# Gm45871, Predicted gene 45871, Mus musculus [A0A1B0GRI9]

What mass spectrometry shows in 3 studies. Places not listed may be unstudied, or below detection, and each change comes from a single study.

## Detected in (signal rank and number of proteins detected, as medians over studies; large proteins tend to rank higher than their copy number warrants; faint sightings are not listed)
- pluripotent stem cells — no. 520 of 7000 (1 study)
- embryonic stem cells — no. 4300 of 7200 (1 study)

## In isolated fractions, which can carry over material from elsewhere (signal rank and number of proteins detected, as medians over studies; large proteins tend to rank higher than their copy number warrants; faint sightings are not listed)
- embryonic stem cells, chromatin — no. 2300 of 7900 (1 study)